## Mus musculus Sh3gl2 Endophilin-A1

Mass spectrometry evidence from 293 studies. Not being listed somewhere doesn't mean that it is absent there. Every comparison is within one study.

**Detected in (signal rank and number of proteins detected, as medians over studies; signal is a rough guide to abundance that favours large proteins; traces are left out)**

• prefrontal cortex | #96 of 5600 (4 studies, 43 to 120)
• frontal cortex | #91 of 4200 (3 studies, 44 to 96)
• striatum | #120 of 4700 (11 studies, middle half 100 to 230)
• corpus callosum | #130 of 5100 (2 studies, 120 to 140)
• cerebellum | #110 of 3400 (13 studies, middle half 92 to 220)
• motor cortex | #86 of 2100 (1 study)
• hippocampus | #120 of 4100 (49 studies, middle half 92 to 170)
• brain | #140 of 4400 (44 studies, middle half 100 to 200)
• Purkinje cells | #120 of 2600 (1 study)
• cerebral cortex | #160 of 4400 (16 studies, middle half 100 to 230)
• cultured hippocampal neurons | #170 of 4400 (1 study)
• hippocampal CA pyramidal cell layer | #170 of 3800 (1 study)
• thalamus | #200 of 5200 (2 studies, 110 to 290)
• ventral tegmental area | #170 of 3200 (1 study)
• spinal cord | #180 of 3300 (6 studies, 120 to 390)
• hypothalamus | #210 of 3900 (9 studies, middle half 180 to 270)
• nucleus accumbens | #140 of 1700 (4 studies, 89 to 250)
• caudate putamen | #130 of 1500 (1 study)
• olfactory bulb | #200 of 3600 (3 studies, 79 to 210)
• dentate gyrus | #210 of 3800 (2 studies, 55 to 370)
• cortex | #180 of 2500 (5 studies, 140 to 220)
• neural retina | #280 of 6200 (2 studies, 200 to 360)
• medial prefrontal cortex | #180 of 2400 (1 study)
• midbrain | #270 of 5100 (1 study)
• brainstem | #280 of 5000 (2 studies, 210 to 350)
• primary neurons | #410 of 9200 (1 study)
• medial forebrain bundle | #180 of 1500 (1 study)
• dentate gyrus granule cell layer | #300 of 3700 (1 study)
• ventral mesencephalon | #210 of 1500 (1 study)
• forebrain | #380 of 4700 (2 studies, 120 to 650)
• retina | #310 of 3000 (16 studies, middle half 220 to 430)
• hippocampal neurons | #540 of 7300 (2 studies, 280 to 790)
• mixed forebrain culture | #400 of 3300 (1 study)
• cerebral microvessels | #450 of 2300 (1 study)
• forebrain excitatory neurons | #670 of 4700 (1 study)
• forearm bone | #790 of 6400 (1 study)
• peripheral nerve | #550 of 2900 (1 study)
• cone photoreceptors | #390 of 1100 (1 study)
• cortical neurons | #930 of 5200 (8 studies, middle half 360 to 1200)
• hippocampal slice culture | #550 of 1800 (1 study)
• cornea | #470 of 1100 (1 study)
• rod photoreceptors | #490 of 1100 (1 study)
• sciatic nerve | #1200 of 6400 (5 studies, 760 to 1700)
• embryonic cerebral cortex | #1200 of 6200 (2 studies, 690 to 1800)
• cortical neurons (Mus musculus with West Nile virus) | #1200 of 4800 (1 study)
• circle of Willis | #1100 of 4000 (1 study)
• astrocytes | #1400 of 6200 (1 study)
• pluripotent stem cells | #1600 of 7000 (1 study)
• dorsal root ganglion | #1800 of 7900 (3 studies, 920 to 2200)
• cortico-hippocampal neurons | #1300 of 3800 (1 study)
• reticulocytes | #1200 of 2500 (1 study)
• neuroblastoma tumor | #2400 of 8200 (2 studies, 1200 to 3600)
• pancreatic islets | #2600 of 8500 (2 studies, 2300 to 2900)
• embryonic stem cells | #2200 of 5300 (16 studies, middle half 1900 to 2800)
• inhibitory forebrain neurons | #2000 of 3800 (1 study)
• cortical cultures (Mus musculus with Human alphaherpesvirus 1) | #2100 of 4100 (1 study)
• testis | #3000 of 7200 (5 studies, 940 to 3300)
• intestine | #3300 of 7800 (2 studies, 2800 to 3900)
• brain endothelial cells | #3300 of 7200 (1 study)
• embryo head | #3400 of 7400 (1 study)
• cortical cultures | #2800 of 4200 (1 study)
• colon epithelial cells | #3700 of 7300 (2 studies, 3400 to 4000)
• large intestine | #3800 of 7300 (1 study)
• cortical GFP-negative cells | #3000 of 4700 (1 study)
• spinal cord stem cell cultures | #3100 of 4900 (1 study)
• kidney | #3500 of 6000 (11 studies, middle half 2600 to 4600)
• hippocampal graft (Homo sapiens with Mus musculus) | #4000 of 7600 (1 study)
• small intestine | #3600 of 6000 (2 studies, 3200 to 4000)
• neocortex | #3400 of 5100 (1 study)
• microglia | #3800 of 6100 (4 studies, 3100 to 6300)
• proximal colon | #4100 of 5900 (1 study)
• stomach | #4600 of 7700 (3 studies, 4000 to 5200)
• colon | #5000 of 8700 (2 studies, 4900 to 5000)
• MIN6 cells | #5100 of 8300 (1 study)

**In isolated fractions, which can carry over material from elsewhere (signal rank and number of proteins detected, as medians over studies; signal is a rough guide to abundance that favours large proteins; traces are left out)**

• cerebellum, synaptic membranes | #44 of 3000 (1 study)
• cerebral cortex, synaptic fraction | #33 of 1700 (1 study)
• hippocampus, cytosol | #100 of 7800 (1 study)
• cerebral cortex, cytosol | #110 of 8200 (1 study)
• cerebral cortex, synaptosomes | #120 of 6400 (2 studies, 98 to 150)
• hippocampus, soluble fraction | #73 of 1500 (1 study)
• brain, synaptoneurosomes | #130 of 4300 (1 study)
• cortical neuron neurites, neurites | #140 of 4500 (1 study)
• cerebral cortex, synaptoneurosomes | #150 of 5500 (2 studies, 130 to 180)
• hippocampus, synaptosomes | #140 of 3900 (6 studies, 62 to 670)
• striatum synaptosomes, synaptosomes | #120 of 2500 (1 study)
• striatum, synaptosomes | #150 of 4300 (2 studies, 140 to 170)
• brain, synaptosomes | #100 of 1800 (1 study)
• hippocampus, synaptic membranes | #130 of 2900 (1 study)
• synaptosomes | #130 of 2300 (2 studies, 110 to 150)
• prefrontal cortex, synaptic membranes | #150 of 3100 (1 study)
• hippocampus, FACS-sorted mossy fiber synaptosomes | #160 of 2400 (1 study)
• brain, synaptic vesicles | #180 of 3100 (1 study)
• hippocampus, P2 membrane fraction | #180 of 2900 (1 study)
• brain, membranes | #210 of 3400 (3 studies, 84 to 490)
• inferior colliculus, synaptosome-enriched P2 fraction | #260 of 4700 (1 study)
• striatum, synaptic mitochondria | #120 of 1000 (1 study)
• brain, mitochondria | #210 of 2400 (3 studies, 200 to 470)
• striatum, crude synaptosomes | #150 of 830 (1 study)
• hippocampus, plaque penumbra 1 | #100 of 360 (1 study)
• brain, extracellular vesicles | #250 of 2100 (3 studies, 210 to 570)
• spinal cord, insoluble fraction | #350 of 3800 (1 study)
• brain, amyloid plaques | #140 of 610 (1 study)
• striatum, extracellular vesicles | #170 of 790 (1 study)
• frontal cortex, synaptosomes | #340 of 3000 (1 study)
• striatum, synaptic membranes | #320 of 2700 (2 studies, 270 to 360)
• cortical neuron soma, soma | #470 of 5800 (1 study)
• retina, membranes | #480 of 4200 (1 study)
• cerebellar neurons, axons | #270 of 1100 (1 study)
• cortical neurons, membranes | #400 of 2100 (1 study)
• brain, nucleus | #660 of 3100 (1 study)
• retina photoreceptor segments, photoreceptor segments | #750 of 3000 (1 study)
• brain and spinal cord, myelin | #960 of 4400 (1 study)
• brain microvessels, microvascular fragments | #1700 of 9100 (1 study)

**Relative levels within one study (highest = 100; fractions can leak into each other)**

• telencephalon 100, cerebellum 97, lung 61, heart 47, down to spleen 33
• brain 100, kidney 11, liver 8
• brain 100, liver 12, kidney 11
• brain 100, small intestine 3, kidney 3, large intestine 3, down to lung 2
• dorsal spinal cord 100, sciatic nerve 28, dorsal root ganglion 14, paw skin 3

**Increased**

• brain of C57BL/6J mice | 4 weeks vs 1 week of age | 3.2× (n=9)
• mouse E14Tg2a embryonic stem cells | CHIR99021 only (PD0325901 withdrawn) for 1 day vs 2iL | 1.5× (n=3)
• 46C mouse embryonic stem cells | 2i + LIF medium vs serum + LIF medium | 1.8× (n=2)
• mini-gut organoids grown from mouse Lgr5+ intestinal stem cells in Matrigel | differentiated enterocyte-like state (Wnt inhibition with IWP-2) vs crypt-like state (Wnt stimulation with CHIR99021) | 2.4× (n=3)
• mini-gut organoids grown in Matrigel from mouse Lgr5+ intestinal stem cells | differentiated (Wnt inhibition, IWP-2) vs crypt-like (Wnt stimulation, CHIR99021) | 2.4× (n=3)
• CD11b-positive microglia isolated from cerebrum of mice | APP NL-G-F knock-in vs wild type, 12 months old | 2.1× (n=3)
• neocortex lysate of CD-1 mice | E15.5 vs E14 | 2.7× (n=3)
• sciatic nerve of C57BL/6J mice | 14-week-old vs 4-week-old females | 1.8× (n=3)

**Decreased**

• EpCAM+ colonic epithelial cells sorted from distal colon of C57BL/6 mice | wild-type C. rodentium-attached cells (6 dpi) vs uninfected | 2.3× (n=3)
• EpCAM+ colonic epithelial cells sorted from distal colon of C57BL/6 mice | CRM12 C. rodentium-attached cells (6 dpi) vs uninfected | 2.4× (n=3)
• EpCAM+ colonic epithelial cells sorted from distal colon of C57BL/6 mice | C. rodentium-attached vs non-attached cells, wild-type infection at 6 dpi | 1.7× (n=3)
• EpCAM+ colonic epithelial cells sorted from distal colon of C57BL/6 mice | C. rodentium-attached vs non-attached cells, CRM12 infection at 6 dpi | 1.7× (n=3)
• mouse embryonic stem cells (E14TG2a) differentiated towards epiblast-like cells | 48 h of epiblast-like cell induction vs untreated | 8.2× (n=4)
• mouse embryonic stem cells (E14TG2a) differentiated towards epiblast-like cells | 72 h of epiblast-like cell induction vs untreated | 7.3× (n=4)
• mouse E14Tg2a embryonic stem cells | serum/LIF steady state vs 2iL ground state | 5.4× (n=3)
• mouse E14Tg2a embryonic stem cells | epiblast-like stem cells (72 h) vs 2iL ground state | 17× (n=3)
• mouse E14Tg2a embryonic stem cells | 2iL to serum/LIF for 1 day vs 2iL | 2.1× (n=3)
• mouse E14Tg2a embryonic stem cells | 2iL to serum/LIF for 3 days vs 2iL | 6.9× (n=3)
• mouse E14Tg2a embryonic stem cells | 2iL to serum/LIF for 7 days vs 2iL | 7.3× (n=3)
• epiblast-like cells differentiated for 48 h from mouse J1 embryonic stem cells vs naive mouse J1 embryonic stem cells cultured in 2i/LIF | epiblast-like cells (48 h differentiation) vs naive embryonic stem cells, both wild type | 1.6× (n=3)
• mouse embryonic stem cell-derived gastruloids | 96 h vs 0 h | 1.6× (n=3)
• mouse embryonic stem cell-derived gastruloids | 120 h vs 0 h | 1.8× (n=3)
• heart tissue of mice | heterozygous Chchd10 mutant knock-in vs wild type | 1.4× (n=4)
• YFP-high sorted Purkinje neurons of mice | Mfn2 knockout vs control, at 8 weeks | 1.6× (n=3)
• sciatic nerve of 4-week-old female mice | spared nerve injury vs sham surgery, 14 days after | 1.7× (n=5)
• sciatic nerve of 4-week-old male mice | spared nerve injury vs sham surgery, 14 days after | 2× (n=6)
• synaptic membrane fraction from striatum of mice | glutamatergic neuron-specific Fbxo7 knockout vs wild type | 2.2× (n=3)

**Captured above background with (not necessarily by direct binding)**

• streptavidin pull-downs from brainstem of adult mice | TH-Cre;Rosa26-TurboID biotinylated-protein pull-down vs wild-type without TurboID | 2.5× (n=3)
• streptavidin pull-downs from L3-L5 dorsal root ganglia of adult mice fed biotin water | Advillin-Cre TurboID vs Cre-negative control, both given biotin water | quantified only in TurboID neurons (n=8)
• streptavidin pull-downs of TurboID-biotinylated proteins from hippocampus-cortex of adult C57BL/6J mice expressing TurboID in neurons after 5 days of biotin in drinking water | BIN1 isoform 1-TurboID vs cytosolic TurboID proximity labeling | 2.8× (n=9)
• Cplx4 peptide affinity purifications from detergent extracts of adult mouse retina | wild-type Cplx4 peptide pull-down vs SNARE-binding-deficient mutant Cplx4 peptide pull-down | 2.2× (n=6, technical repeats)
• streptavidin pull-downs from striatum of adult mice with APEX2 expressed in dopaminergic neurons | APEX2 labeling vs APEX2-negative control | 11× (n=4)
• streptavidin pull-downs from ventral midbrain of adult mice with APEX2 expressed in dopaminergic neurons | APEX2 labeling vs APEX2-negative control | 5× (n=4)

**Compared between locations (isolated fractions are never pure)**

• Mus musculus brain | MDVs vs parental mitochondria, PINK1 knockout | 5.1× lower (n=3)
• Mus musculus brain | pericentric heterochromatin vs whole nuclei, brain | 36× lower (n=3)
• Mus musculus | brain capillary fraction vs whole brain lysate | 1.7× lower (n=4)
• Mus musculus | isolated brain endothelial cells vs full brain tissue | 110× lower (n=4)
• Mus musculus | GFP-positive interneurons vs GFP-negative cells, both sham | 2.1× higher (n=6)
• Mus musculus | dorsal spinal cord vs dorsal root ganglia | 7× higher (n=6)
• Mus musculus | kidney vs brain | 9.5× lower (n=2)
• Mus musculus | kidney vs brain | 9.2× lower (n=2)
• Mus musculus nuclear extract | kidney vs liver, ZT4 | quantified only in Kidney ZT4 (n=3)
• Mus musculus nuclear extract | kidney vs liver, ZT7 | quantified only in Kidney ZT7 (n=3)
• Mus musculus nuclear extract | kidney vs liver, ZT10 | quantified only in Kidney ZT10 (n=3)
• Mus musculus | liver vs brain | 12× lower (n=2)
• Mus musculus | liver vs brain | 8.3× lower (n=2)
• Mus musculus | outer nuclear layer vs photoreceptor segments, in control mice | 1.7× lower (n=6)